# SAOUHSC_00025 (Gram-positive cocci surface proteins LPxTG domain-containing protein) in Staphylococcus aureus

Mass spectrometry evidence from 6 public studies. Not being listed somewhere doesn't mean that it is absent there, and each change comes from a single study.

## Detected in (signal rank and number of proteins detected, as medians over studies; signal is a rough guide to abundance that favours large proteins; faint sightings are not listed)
- cultured cells [no. 1100 of 1600 (3 studies)]

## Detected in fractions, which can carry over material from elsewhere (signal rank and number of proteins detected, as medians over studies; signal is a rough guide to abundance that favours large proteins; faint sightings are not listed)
- cultured cells, cell surface [no. 11 of 750 (1 study)]
- cultured cells, culture medium [no. 150 of 590 (1 study)]

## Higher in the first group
- A549 cell infection environment vs TSB medium [ciprofloxacin-resistant Staphylococcus aureus (strain NCTC 8325 background)]: 2.9-fold (n=3)
- A549 cell infection environment vs TSB medium [ciprofloxacin-sensitive Staphylococcus aureus (strain NCTC 8325 background)]: 2.7-fold (n=3)
- monensin-resistant mutant 4 vs susceptible parent strain [Staphylococcus aureus USA300 JE2 strains grown in Mueller-Hinton broth]: 1.4-fold (n=2)
- TiO2 nanotube surface vs plain 3D-printed titanium surface [Staphylococcus aureus NCTC 8325 bacteria adhered to 3D-printed Ti-6Al-4V ELI surfaces for 8 h]: 5-fold (n=3)